**Pcid2 – PCI domain-containing protein 2 in Rattus norvegicus**

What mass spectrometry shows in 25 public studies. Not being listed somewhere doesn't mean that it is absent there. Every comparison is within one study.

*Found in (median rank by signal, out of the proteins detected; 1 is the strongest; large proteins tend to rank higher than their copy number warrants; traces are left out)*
- PC12 cells | rank 1200 of 3900 (1 study)
- INS-1E cells | rank 2200 of 10000 (1 study)
- NR8383 cells | rank 1900 of 6000 (1 study)
- cultured neuronal cells | rank 2100 of 6300 (1 study)
- RCS cells | rank 1600 of 3400 (1 study)
- heart primordium | rank 2300 of 7200 (1 study)
- thymus | rank 1800 of 3800 (1 study)
- primitive heart tube | rank 2400 of 7100 (1 study)
- heart | rank 2900 of 6400 (3 studies, 2800 to 3300)
- R28 cells | rank 2400 of 4200 (1 study)
- astrocytes | rank 2400 of 3700 (1 study)
- cerebral cortex | rank 2700 of 3900 (1 study)
- nucleus accumbens | rank 3000 of 4600 (1 study)
- INS-1 cells | rank 3000 of 4600 (1 study)
- cardiomyocytes | rank 3300 of 5500 (1 study)
- neurointermediate lobe of pituitary | rank 3900 of 7400 (2 studies, 3200 to 4500)
- hippocampus | rank 3700 of 6700 (2 studies, 3000 to 4400)
- right atrium | rank 3500 of 5700 (1 study)
- spinal cord | rank 3900 of 6700 (2 studies, 3000 to 4700)
- frontal cortex | rank 3900 of 6700 (1 study)
- left atrium | rank 3600 of 5600 (1 study)
- liver | rank 3700 of 5600 (2 studies, 2600 to 4700)
- left ventricle | rank 3600 of 5400 (1 study)
- bone marrow mesenchymal stromal cells | rank 4600 of 7300 (1 study)

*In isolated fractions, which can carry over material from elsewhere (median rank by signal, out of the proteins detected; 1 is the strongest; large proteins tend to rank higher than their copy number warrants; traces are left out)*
- INS-1E cells, nucleus | rank 1000 of 9300 (1 study)
- INS-1E cells, membranes | rank 1900 of 9300 (1 study)
- INS-1E cells, cytoplasm | rank 1800 of 6800 (1 study)

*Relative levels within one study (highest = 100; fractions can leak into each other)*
- fractions of INS-1E cells: nucleus 100, cytoplasm 30, membranes 27, whole 25

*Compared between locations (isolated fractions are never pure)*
- nucleus vs total lysate [Rattus norvegicus INS-1E cells]: 3.7× higher (n=3)